## Uncharacterized protein UL150 (UL150) in Human cytomegalovirus [Q6SW05]

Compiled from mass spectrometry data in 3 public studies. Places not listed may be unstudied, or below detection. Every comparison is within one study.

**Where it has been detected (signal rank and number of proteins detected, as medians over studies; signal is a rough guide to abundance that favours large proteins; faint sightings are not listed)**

- HFFF2 cells (Homo sapiens with Human betaherpesvirus 5)	rank 1400 of 6800 (1 study)
- HFFF-TERT fibroblasts (Homo sapiens with Human betaherpesvirus 5)	rank 2500 of 7800 (1 study)
- fibroblasts (Homo sapiens with human cytomegalovirus)	rank 3500 of 6600 (1 study)